EF_2656, Flavoprotein family protein in Enterococcus faecalis

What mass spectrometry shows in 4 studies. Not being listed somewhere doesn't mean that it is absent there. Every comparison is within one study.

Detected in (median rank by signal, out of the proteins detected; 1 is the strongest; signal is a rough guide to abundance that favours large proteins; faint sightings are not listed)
cultured cells	rank 620 of 1700 (2 studies, 490 to 750)

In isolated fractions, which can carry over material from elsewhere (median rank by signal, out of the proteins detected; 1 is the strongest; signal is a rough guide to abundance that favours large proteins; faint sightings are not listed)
cultured cells, soluble fraction	rank 360 of 1500 (1 study)

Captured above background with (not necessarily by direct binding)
probe A-PM-P1 50 µM vs DMSO, in probe-labelled Enterococcus faecalis V583 cells, avidin pull-down: 2.3× (n=3)
probe A-PM-P2 50 µM vs DMSO, in probe-labelled Enterococcus faecalis V583 cells, avidin pull-down: 4.3× (n=4)